**Mus musculus P01680, Ig kappa chain V-IV region S107B**

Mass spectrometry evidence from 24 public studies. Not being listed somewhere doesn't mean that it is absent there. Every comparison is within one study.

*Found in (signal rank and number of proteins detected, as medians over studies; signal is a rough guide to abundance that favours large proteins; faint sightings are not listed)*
  ascites: #88 of 1500 (2 studies, 38 to 140)
  blood plasma: #140 of 470 (6 studies, 120 to 180)
  subcutaneous adipose tissue: #820 of 6200 (2 studies, 290 to 1400)
  blood serum: #310 of 600 (2 studies, 180 to 440)
  visceral adipose tissue: #1200 of 6300 (2 studies, 360 to 2000)
  urine: #620 of 1300 (2 studies, 200 to 1000)
  cerebrospinal fluid: #1100 of 2200 (1 study)
  subcutaneous white adipose tissue: #2200 of 6900 (2 studies, 1900 to 2500)
  kidney: #3400 of 6700 (2 studies, 2000 to 4800)
  liver: #3600 of 7100 (5 studies, 2800 to 4200)
  brown adipose tissue: #3800 of 6100 (3 studies, 2500 to 4100)

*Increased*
  DSS colitis day 80 vs healthy [decellularized extracellular matrix of colon from mice]: 2.9x (n=5)
  imiquimod with vehicle gel vs vehicle gel only [back skin of adult mice]: 5.4x (n=6)

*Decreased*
  anti-IgM (40 h) vs naive [B cells purified from lymph nodes of adult C57BL/6 mice]: 2.4x (n=3)
  anti-IgM + anti-CD40 (40 h) vs naive [B cells purified from lymph nodes of adult C57BL/6 mice]: 3.7x (n=3)
  anti-IgM + anti-CD40 + IL-4 (40 h) vs naive [B cells purified from lymph nodes of adult C57BL/6 mice]: 4.2x (n=3)
  anti-IgM + IL-4 (40 h) vs naive [B cells purified from lymph nodes of adult C57BL/6 mice]: 3.2x (n=3)
  24 h 2D culture of primary hepatocytes vs whole liver [primary hepatocytes isolated from liver of adult male C57BL/6NTac mice and 2D-cultured vs liver of adult male C57BL/6NTac mice]: quantified only in Liver (n=8)
  zileuton vs vehicle gel, both with imiquimod [back skin of adult mice]: 1.8x (n=6)